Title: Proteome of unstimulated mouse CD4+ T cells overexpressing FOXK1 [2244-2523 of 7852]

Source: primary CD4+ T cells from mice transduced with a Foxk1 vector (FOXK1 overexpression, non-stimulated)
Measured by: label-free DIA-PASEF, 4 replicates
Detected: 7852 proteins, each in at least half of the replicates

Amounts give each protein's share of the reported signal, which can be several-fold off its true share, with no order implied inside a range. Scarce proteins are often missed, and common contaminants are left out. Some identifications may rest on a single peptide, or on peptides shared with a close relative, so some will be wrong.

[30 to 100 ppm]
Aatf; Abcb7; Ada; Agfg2; Akr1b10; Apmap; Appl1; Aqr; Arfip2; Arhgap15; Arhgap25; Arhgap4.
Arl2; Asrgl1; Atg3; Atp1b1; Atp6v1c1; Atp6v1h; Bag1; Bcl11b; Bms1; Brox; C2cd5; C4b.
Cbr4; Ccdc25; Ccnb1; Cdk2ap1; Cep55; Cept1; Cetn2; Chaf1a; Chlsn; Chmp1a; Chmp3; Chrac1.
Churc1; Cip2a; Cirbp; Clpp; Clptm1; Cltb; Cmc1; Cmtm7; Cnot3; Commd2; Cops7a; Cox20.
Cox7c; Cpsf2; Ctdspl2; Cytip; Dap3; Dbr1; Dcaf8; Dctn3; Ddrgk1; Dhcr7; Dhdds; Dhx36.
Dnaja3; Dnajb6; Dok1; Dtd1; Ecd; Echdc1; Edc3; Eefsec; Eif2b3; Elp1; Elp3; Emc8.
Eps15; Ergic1; Eri1; F2; Faf1; Fbln1; Fkbp8; Foxk2; Foxp1; Ftsj3; Fundc2; Gapvd1.
Gbp9; Gcdh; Gclm; Gimap3; Git1; Glmn; Gmppa; Gnl1; Gpd2; Gtf2a2; H2-Q7; H2-T22.
H2bc18; Hikeshi; Hjurp; Hmbs; Hsd17b8; Htra2; Ifi30; Ighmbp2; Iigp1; Ilvbl; Imp3; Ints8.
Ipo11; Iqgap2; Irag2; Irf2bp2; Ist1; Isy1; Itga6; Jund; Kdelr2; Kdm1a; Kif16b; Kif23.
Klc1; Lad1; Lamtor3; Lamtor4; Ldah; Lef1; Letm1; Lgals3; Lgals3bp; Lig3; Lims1; Lpcat3.
Lss; Ltv1; Ly6c2; Macf1; Madd; Map4k1; Mapre2; Mcrip1; Med14; Med22; Mettl14; Micos13.
Mlkl; Mov10; Mpp7; Mrpl10; Mrpl22; Mrpl27; Mrpl38; Mrpl39; Mrpl40; Mrpl43; Mrps15; Mrps16.
Mrps23; Mrps27; Mrps28; Mrps30; Mrps5; Mrps6; Mrps9; Mtatp6; Myd88; Myh14; Myo18a; Ncstn.
Ndufa11; Ndufa5; Ndufa6; Ndufb7; Ndufb9; Ndufs4; Ngdn; Nle1; Noc4l; Nol10; Nol6; Nol8.
Nt5dc1; Nt5e; Nudt16; Nudt16l1; Nup88; Oard1; Oga; Otulin; Paf1; Pafah1b3; Pam16; Papola.
Parn; Parp14; Parp9; Pcyox1l; Pcyt2; Pnpt1; Polr2g; Ppil4; Ppp1r10; Ppp1r11; Ppp1r8; Ppp2r1b.
Ppp2r5c; Psmg3; Pum1; Pygl; Qki; R3hdm1; Rabgap1l; Rad51ap1; Rasgrp2; Rbbp5; Rbm26; Rbm28.
Rbm38; Rbm6; Rfx1; Ripk1; Rnf114; Rpl7l1; Rrp15; RtcA; Runx1; Runx3; Scamp2; Scarb2.
Sec23a; Sec24b; Selenot; Senp3; Sepsecs; Serpinb6; Shoc2; Sirt2; Skic8; Slc25a13; Slc44a2; Snap29.
Stk38; Stn1; Strn; Surf1; Suz12; Taok3; Tbc1d15; Tbl2; Thoc1; Tk1; Tm9sf4; Tmco1.
Tmed4; Tmx2; Tnfaip8l2; Trip12; Tsc22d4; Ube2a; Ube2c; Ufd1; Urod; Usp15; Usp25; Utp11.
Utp14a; Utp4; Vta1; Vti1b; Wapl; Wdr75; Wdr90; Xpo5; Xpo6; Xrcc1; Ythdf3; Zbed5.
Zc3h14; Zfp62; Zfr; Zpr1.